# Citrobacter rodentium atpF, ATP synthase subunit b [D2THA2]

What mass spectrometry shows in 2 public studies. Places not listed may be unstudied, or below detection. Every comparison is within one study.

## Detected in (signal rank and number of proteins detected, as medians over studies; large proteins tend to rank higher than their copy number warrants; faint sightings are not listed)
* colon epithelium (Mus musculus with Citrobacter rodentium) — rank 4100 of 6300 (1 study)

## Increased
* EpCAM+ colonic epithelial cells sorted from distal colon of C57BL/6 mice | wild-type C. rodentium-attached cells (6 dpi) vs uninfected | 28x (n=3)
* EpCAM+ colonic epithelial cells sorted from distal colon of C57BL/6 mice | CRM12 C. rodentium-attached cells (6 dpi) vs uninfected | 11x (n=3)
* EpCAM+ colonic epithelial cells sorted from distal colon of C57BL/6 mice | C. rodentium-attached vs non-attached cells, wild-type infection at 6 dpi | 15x (n=3)
* EpCAM+ colonic epithelial cells sorted from distal colon of C57BL/6 mice | C. rodentium-attached vs non-attached cells, CRM12 infection at 6 dpi | 6x (n=3)